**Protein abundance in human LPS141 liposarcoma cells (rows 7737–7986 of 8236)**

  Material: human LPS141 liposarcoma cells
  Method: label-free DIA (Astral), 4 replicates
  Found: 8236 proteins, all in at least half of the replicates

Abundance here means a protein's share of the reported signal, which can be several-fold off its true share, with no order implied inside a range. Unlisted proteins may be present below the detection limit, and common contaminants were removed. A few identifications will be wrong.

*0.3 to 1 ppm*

| gene | protein id | protein name |
| --- | --- | --- |
| ACOT4 | Q8N9L9 | Peroxisomal succinyl-coenzyme A thioesterase |
| ACVR2A | P27037 | Activin receptor type-2A |
| ADGRG6 | Q86SQ4 | Adhesion G-protein coupled receptor G6 |
| AEBP2 | Q6ZN18 | Zinc finger protein AEBP2 |
| ALPK2 | Q86TB3 | Alpha-protein kinase 2 |
| AMN1 | Q8IY45 | Protein AMN1 homolog |
| AMPD3 | Q01432 | AMP deaminase 3 |
| ANK3 | Q12955 | Ankyrin-3 |
| ANKRD13C | Q8N6S4 | Ankyrin repeat domain-containing protein 13C |
| ANKRD16 | Q6P6B7 | Ankyrin repeat domain-containing protein 16 |
| AP5B1 | Q2VPB7 | AP-5 complex subunit beta-1 |
| AREL1 | O15033 | Apoptosis-resistant E3 ubiquitin protein ligase 1 |
| ARMCX4 | Q5H9R4 | Armadillo repeat-containing X-linked protein 4 |
| ARVCF | O00192 | Splicing regulator ARVCF |
| ATP4A | P20648 | Potassium-transporting ATPase alpha chain 1 |
| BACE2 | Q9Y5Z0 | Beta-secretase 2 |
| BBS2 | Q9BXC9 | BBSome complex member BBS2 |
| BCHE | P06276 | Cholinesterase |
| BCL7B | Q9BQE9 | B-cell CLL/lymphoma 7 protein family member B |
| BDKRB2 | P30411 | B2 bradykinin receptor |
| BORCS7 | Q96B45 | BLOC-1-related complex subunit 7 |
| BRCA2 | P51587 | Breast cancer type 2 susceptibility protein |
| BRI3 | O95415 | Membrane protein BRI3 |
| BRK1 | Q8WUW1 | Protein BRICK1 |
| BTBD7 | Q9P203 | BTB/POZ domain-containing protein 7 |
| BTBD9 | Q96Q07 | BTB/POZ domain-containing protein 9 |
| BTD | P43251 | Biotinidase |
| C12orf57 | Q99622 | Protein C10 |
| C15orf40 | Q8WUR7 | UPF0235 protein C15orf40 |
| C16orf87 | Q6PH81 | UPF0547 protein C16orf87 |
| C1orf43 | Q9BWL3 | Protein C1orf43 |
| CABLES2 | Q9BTV7 | CDK5 and ABL1 enzyme substrate 2 |
| CAPN15 | O75808 | Calpain-15 |
| CARD10 | Q9BWT7 | Caspase recruitment domain-containing protein 10 |
| CARD11 | Q9BXL7 | Caspase recruitment domain-containing protein 11 |
| CASP8AP2 | Q9UKL3 | CASP8-associated protein 2 |
| CBR4 | Q8N4T8 | 3-oxoacyl-[acyl-carrier-protein] reductase |
| CCBE1 | Q6UXH8 | Collagen and calcium-binding EGF domain-containing protein 1 |
| CCDC14 | Q49A88 | Coiled-coil domain-containing protein 14 |
| CCDC85B | Q15834 | Coiled-coil domain-containing protein 85B |
| CCSAP | Q6IQ19 | Centriole, cilia and spindle-associated protein |
| CD109 | Q6YHK3 | CD109 antigen |
| CDC25B | P30305 | M-phase inducer phosphatase 2 |
| CENATAC | Q86UT8 | Centrosomal AT-AC splicing factor |
| CENPO | Q9BU64 | Centromere protein O |
| CEP104 | O60308 | Centrosomal protein of 104 kDa |
| CEP120 | Q8N960 | Centrosomal protein of 120 kDa |
| CEP57 | Q86XR8 | Centrosomal protein of 57 kDa |
| CFLAR | O15519 | CASP8 and FADD-like apoptosis regulator |
| CHST11 | Q9NPF2 | Carbohydrate sulfotransferase 11 |
| CINP | Q9BW66 | Cyclin-dependent kinase 2-interacting protein |
| CNTROB | Q8N137 | Centrobin |
| COPZ2 | Q9P299 | Coatomer subunit zeta-2 |
| CPAP | Q9HC77 | Centrosomal P4.1-associated protein |
| CRCP | O75575 | DNA-directed RNA polymerase III subunit RPC9 |
| CREB5 | Q02930 | Cyclic AMP-responsive element-binding protein 5 |
| CTDSPL | O15194 | CTD small phosphatase-like protein |
| DCBLD1 | Q8N8Z6 | Discoidin, CUB and LCCL domain-containing protein 1 |
| DEPDC7 | Q96QD5 | DEP domain-containing protein 7 |
| DFFB | O76075 | DNA fragmentation factor subunit beta |
| DMWD | Q09019 | Dystrophia myotonica WD repeat-containing protein |
| DMXL2 | Q8TDJ6 | DmX-like protein 2 |
| DNMT3B | Q9UBC3 | DNA (cytosine-5)-methyltransferase 3B |
| DOT1L | Q8TEK3 | Histone-lysine N-methyltransferase, H3 lysine-79 specific |
| DPH7 | Q9BTV6 | Diphthine methyltransferase |
| DUSP4 | Q13115 | Dual specificity protein phosphatase 4 |
| EDEM2 | Q9BV94 | ER degradation-enhancing alpha-mannosidase-like protein 2 |
| ENTPD5 | O75356 | Nucleoside diphosphate phosphatase ENTPD5 |
| ENTR1 | Q96C92 | Endosome-associated-trafficking regulator 1 |
| EPB41L4B | Q9H329 | Band 4.1-like protein 4B |
| ERCC8 | Q13216 | DNA excision repair protein ERCC-8 |
| ETS2 | P15036 | Protein C-ets-2 |
| FAM118A | Q9NWS6 | Protein FAM118A |
| FAM193A | P78312 | Protein FAM193A |
| FBRS | Q9HAH7 | Probable fibrosin-1 |
| FBXL17 | Q9UF56 | F-box/LRR-repeat protein 17 |
| FBXL8 | Q96CD0 | F-box/LRR-repeat protein 8 |
| FBXW2 | Q9UKT8 | F-box/WD repeat-containing protein 2 |
| FGF13 | Q92913 | Fibroblast growth factor 13 |
| FHIP1B | Q8N612 | FHF complex subunit HOOK-interacting protein 1B |
| FILIP1L | Q4L180 | Filamin A-interacting protein 1-like |
| FMN2 | Q9NZ56 | Formin-2 |
| FOSB | P53539 | Protein FosB |
| FOXRED2 | Q8IWF2 | FAD-dependent oxidoreductase domain-containing protein 2 |
| FRRS1L | Q9P0K9 | DOMON domain-containing protein FRRS1L |
| GAB2 | Q9UQC2 | GRB2-associated-binding protein 2 |
| GABARAPL1 | Q9H0R8 | Gamma-aminobutyric acid receptor-associated protein-like 1 |
| GABPB2 | Q8TAK5 | GA-binding protein subunit beta-2 |
| GAS6 | Q14393 | Growth arrest-specific protein 6 |
| GCNT1 | Q02742 | Beta-1,3-galactosyl-O-glycosyl-glycoprotein beta-1,6-N-acetylglucosaminyltransferase |
| GLI2 | P10070 | Zinc finger protein GLI2 |
| GMCL1 | Q96IK5 | Germ cell-less protein-like 1 |
| GPBP1 | Q86WP2 | Vasculin |
| GRAMD1A | Q96CP6 | Protein Aster-A |
| GUCY1B1 | Q02153 | Guanylate cyclase soluble subunit beta-1 |
| HECA | Q9UBI9 | Headcase protein homolog |
| HMGXB3 | Q12766 | HMG domain-containing protein 3 |
| HPS1 | Q92902 | BLOC-3 complex member HPS1 |
| IFT70B/IFT70A | Q8N4P2 | Intraflagellar transport protein 70B |
| IGFBP4 | P22692 | Insulin-like growth factor-binding protein 4 |
| ING5 | Q8WYH8 | Inhibitor of growth protein 5 |
| INSIG2 | Q9Y5U4 | Insulin-induced gene 2 protein |
| ITPKC | Q96DU7 | Inositol-trisphosphate 3-kinase C |
| ITPRIPL2 | Q3MIP1 | Inositol 1,4,5-trisphosphate receptor-interacting protein-like 2 |
| KAT2B | Q92831 | Histone acetyltransferase KAT2B |
| KAZN | Q674X7 | Kazrin |
| KCNN2 | Q9H2S1 | Small conductance calcium-activated potassium channel protein 2 |
| KDM6A | O15550 | Lysine-specific demethylase 6A |
| KLF5 | Q13887 | Krueppel-like factor 5 |
| KLHDC7B | Q96G42 | Kelch domain-containing protein 7B |
| KLHL5 | Q96PQ7 | Kelch-like protein 5 |
| KLHL8 | Q9P2G9 | Kelch-like protein 8 |
| KMT2C | Q8NEZ4 | Histone-lysine N-methyltransferase 2C |
| KPNA5 | O15131 | Importin subunit alpha-6 |
| KXD1 | Q9BQD3 | KxDL motif-containing protein 1 |
| LATS2 | Q9NRM7 | Serine/threonine-protein kinase LATS2 |
| LAYN | Q6UX15 | Layilin |
| LRRC58 | Q96CX6 | Leucine-rich repeat-containing protein 58 |
| LSM11 | P83369 | U7 snRNA-associated Sm-like protein LSm11 |
| LYSMD1 | Q96S90 | LysM and putative peptidoglycan-binding domain-containing protein 1 |
| MAML2 | Q8IZL2 | Mastermind-like protein 2 |
| MAP3K3 | Q99759 | Mitogen-activated protein kinase kinase kinase 3 |
| MAST3 | O60307 | Microtubule-associated serine/threonine-protein kinase 3 |
| MBTPS2 | O43462 | Membrane-bound transcription factor site-2 protease |
| METTL4 | Q8N3J2 | N(6)-adenine-specific methyltransferase METTL4 |
| MFSD9 | Q8NBP5 | Major facilitator superfamily domain-containing protein 9 |
| MIB2 | Q96AX9 | E3 ubiquitin-protein ligase MIB2 |
| MICU3 | Q86XE3 | Calcium uptake protein 3, mitochondrial |
| MID1IP1 | Q9NPA3 | Mid1-interacting protein 1 |
| MLLT6 | P55198 | Protein AF-17 |
| MPHOSPH9 | Q99550 | M-phase phosphoprotein 9 |
| MTG2 | Q9H4K7 | Mitochondrial ribosome-associated GTPase 2 |
| NAT9 | Q9BTE0 | Alpha/beta-tubulin-N-acetyltransferase 9 |
| NFATC2 | Q13469 | Nuclear factor of activated T-cells, cytoplasmic 2 |
| NOVA2 | Q9UNW9 | RNA-binding protein Nova-2 |
| NR1H3/NR1H2 | Q13133 | Oxysterols receptor LXR-alpha |
| NUAK1 | O60285 | NUAK family SNF1-like kinase 1 |
| PACS2 | Q86VP3 | Phosphofurin acidic cluster sorting protein 2 |
| PAMR1 | Q6UXH9 | Inactive serine protease PAMR1 |
| PBX1 | P40424 | Pre-B-cell leukemia transcription factor 1 |
| PBX3 | P40426 | Pre-B-cell leukemia transcription factor 3 |
| PDE7A | Q13946 | High affinity 3',5'-cyclic-AMP phosphodiesterase 7A |
| PDK1 | Q15118 | [Pyruvate dehydrogenase (acetyl-transferring)] kinase isozyme 1, mitochondrial |
| PDP2 | Q9P2J9 | [Pyruvate dehydrogenase [acetyl-transferring]]-phosphatase 2, mitochondrial |
| PEX7 | O00628 | Peroxisomal targeting signal 2 receptor |
| PHF20L1 | A8MW92 | PHD finger protein 20-like protein 1 |
| PHLPP1 | O60346 | PH domain leucine-rich repeat-containing protein phosphatase 1 |
| PIGG | Q5H8A4 | GPI ethanolamine phosphate transferase 2, catalytic subunit |
| PKN3 | Q6P5Z2 | Serine/threonine-protein kinase N3 |
| PLEKHM1 | Q9Y4G2 | Pleckstrin homology domain-containing family M member 1 |
| PLPP6 | Q8IY26 | Polyisoprenoid diphosphate/phosphate phosphohydrolase PLPP6 |
| POLR2J3/POLR2J/POLR2J2 | Q9H1A7 | DNA-directed RNA polymerase II subunit RPB11-b2 |
| PPDPF | Q9H3Y8 | Pancreatic progenitor cell differentiation and proliferation factor |
| PPP2R3B | Q9Y5P8 | Serine/threonine-protein phosphatase 2A regulatory subunit B'' subunit beta |
| PRR5L | Q6MZQ0 | Proline-rich protein 5-like |
| PTCH1 | Q13635 | Protein patched homolog 1 |
| PTPDC1 | A2A3K4 | Protein tyrosine phosphatase domain-containing protein 1 |
| PTTG2/PTTG1 | Q9NZH5 | Securin-2 |
| PWWP3A | Q2TAK8 | PWWP domain-containing DNA repair factor 3A |
| PYROXD2 | Q8N2H3 | Pyridine nucleotide-disulfide oxidoreductase domain-containing protein 2 |
| R3HCC1L | Q7Z5L2 | Coiled-coil domain-containing protein R3HCC1L |
| R3HDM2 | Q9Y2K5 | R3H domain-containing protein 2 |
| RALGAPA2 | Q2PPJ7 | Ral GTPase-activating protein subunit alpha-2 |
| RASSF7 | Q02833 | Ras association domain-containing protein 7 |
| RBL2 | Q08999 | Retinoblastoma-like protein 2 |
| RETREG2 | Q8NC44 | Reticulophagy regulator 2 |
| RNF145 | Q96MT1 | RING finger protein 145 |
| RNF167 | Q9H6Y7 | E3 ubiquitin-protein ligase RNF167 |
| RNF26 | Q9BY78 | E3 ubiquitin-protein ligase RNF26 |
| RTN4 | Q9NQC3 | Reticulon-4 |
| S100PBP | Q96BU1 | S100P-binding protein |
| S1PR2 | O95136 | Sphingosine 1-phosphate receptor 2 |
| SALL1 | Q9NSC2 | Sal-like protein 1 |
| SAP18 | O00422 | Histone deacetylase complex subunit SAP18 |
| SARDH | Q9UL12 | Sarcosine dehydrogenase, mitochondrial |
| SATB1 | Q01826 | DNA-binding protein SATB1 |
| SBF2 | Q86WG5 | Myotubularin-related protein 13 |
| SH2B3 | Q9UQQ2 | SH2B adapter protein 3 |
| SH3TC2 | Q8TF17 | SH3 domain and tetratricopeptide repeat-containing protein 2 |
| SHARPIN | Q9H0F6 | Sharpin |
| SKIL | P12757 | Ski-like protein |
| SLC19A2 | O60779 | Thiamine transporter 1 |
| SLC25A38 | Q96DW6 | Mitochondrial glycine transporter |
| SLC2A10 | O95528 | Solute carrier family 2, facilitated glucose transporter member 10 |
| SLC38A9 | Q8NBW4 | Neutral amino acid transporter 9 |
| SLC49A4 | Q96SL1 | Solute carrier family 49 member 4 |
| SLC6A9 | P48067 | Sodium- and chloride-dependent glycine transporter 1 |
| SLCO3A1 | Q9UIG8 | Solute carrier organic anion transporter family member 3A1 |
| SMAD1 | Q15797 | Mothers against decapentaplegic homolog 1 |
| SOS2 | Q07890 | Son of sevenless homolog 2 |
| SPIN2A/SPIN2B | Q99865 | Spindlin-2A |
| SPIN4 | Q56A73 | Spindlin-4 |
| SSBP4 | Q9BWG4 | Single-stranded DNA-binding protein 4 |
| STARD4 | Q96DR4 | StAR-related lipid transfer protein 4 |
| STK16 | O75716 | Serine/threonine-protein kinase 16 |
| STOML1 | Q9UBI4 | Stomatin-like protein 1 |
| STRA6 | Q9BX79 | Receptor for retinol uptake STRA6 |
| SVBP | Q8N300 | Small vasohibin-binding protein |
| TAB3 | Q8N5C8 | TGF-beta-activated kinase 1 and MAP3K7-binding protein 3 |
| TADA2B | Q86TJ2 | Transcriptional adapter 2-beta |
| TAF1A | Q15573 | TATA box-binding protein-associated factor RNA polymerase I subunit A |
| TARS3 | A2RTX5 | Threonine--tRNA ligase 2, cytoplasmic |
| TBC1D31 | Q96DN5 | TBC1 domain family member 31 |
| TCF4 | P15884 | Transcription factor 4 |
| TEAD3 | Q99594 | Transcriptional enhancer factor TEF-5 |
| TENT4A | Q5XG87 | Terminal nucleotidyltransferase 4A |
| TENT5A | Q96IP4 | Terminal nucleotidyltransferase 5A |
| THAP4 | Q8WY91 | Peroxynitrite isomerase THAP4 |
| THEM4 | Q5T1C6 | Acyl-coenzyme A thioesterase THEM4 |
| TIMM9 | Q9Y5J7 | Mitochondrial import inner membrane translocase subunit Tim9 |
| TM2D2 | Q9BX73 | TM2 domain-containing protein 2 |
| TMCC3 | Q9ULS5 | Transmembrane and coiled-coil domain protein 3 |
| TMEM120A | Q9BXJ8 | Transmembrane protein 120A |
| TMEM14C | Q9P0S9 | Transmembrane protein 14C |
| TMEM175 | Q9BSA9 | Endosomal/lysosomal proton channel TMEM175 |
| TMEM260 | Q9NX78 | Protein O-mannosyl-transferase TMEM260 |
| TMEM94 | Q12767 | Transmembrane protein 94 |
| TNFAIP1 | Q13829 | BTB/POZ domain-containing adapter for CUL3-mediated RhoA degradation protein 2 |
| TRAF1 | Q13077 | TNF receptor-associated factor 1 |
| TRAF3IP2 | O43734 | E3 ubiquitin ligase TRAF3IP2 |
| TRIM13 | O60858 | E3 ubiquitin-protein ligase TRIM13 |
| TSKU | Q8WUA8 | Tsukushi |
| TSPYL2 | Q9H2G4 | Testis-specific Y-encoded-like protein 2 |
| TTC12 | Q9H892 | Tetratricopeptide repeat protein 12 |
| TTC8 | Q8TAM2 | Tetratricopeptide repeat protein 8 |
| TXNRD3 | Q86VQ6 | Thioredoxin reductase 3 |
| UBE2Q2 | Q8WVN8 | Ubiquitin-conjugating enzyme E2 Q2 |
| UBE2W | Q96B02 | Ubiquitin-conjugating enzyme E2 W |
| UQCC3 | Q6UW78 | Ubiquinol-cytochrome-c reductase complex assembly factor 3 |
| VPS54 | Q9P1Q0 | Vacuolar protein sorting-associated protein 54 |
| WNT5B | Q9H1J7 | Protein Wnt-5b |
| ZBTB20 | Q9HC78 | Zinc finger and BTB domain-containing protein 20 |
| ZC4H2 | Q9NQZ6 | Zinc finger C4H2 domain-containing protein |
| ZDHHC21 | Q8IVQ6 | Palmitoyltransferase ZDHHC21 |
| ZFHX3 | Q15911 | Zinc finger homeobox protein 3 |
| ZFP64 | Q9NTW7 | Zinc finger protein 64 |
| ZKSCAN4 | Q969J2 | Zinc finger protein with KRAB and SCAN domains 4 |
| ZNF184 | Q99676 | Zinc finger protein 184 |
| ZNF205 | O95201 | Transcriptional repressor RHIT |
| ZNF320 | A2RRD8 | Zinc finger protein 320 |
| ZNF385A | Q96PM9 | Zinc finger protein 385A |
| ZNF414 | Q96IQ9 | Zinc finger protein 414 |
| ZNF445 | P59923 | Zinc finger protein 445 |
| ZNF48 | Q96MX3 | Zinc finger protein 48 |
| ZNF639 | Q9UID6 | Zinc finger protein 639 |
| ZNF652 | Q9Y2D9 | Zinc finger protein 652 |
| ZNF710 | Q8N1W2 | Zinc finger protein 710 |
| ZNG1B/ZNG1A | Q8IUF1 | Zinc-regulated GTPase metalloprotein activator 1B |
| ZSCAN12 | O43309 | Zinc finger and SCAN domain-containing protein 12 |
| ZXDC | Q2QGD7 | Zinc finger protein ZXDC |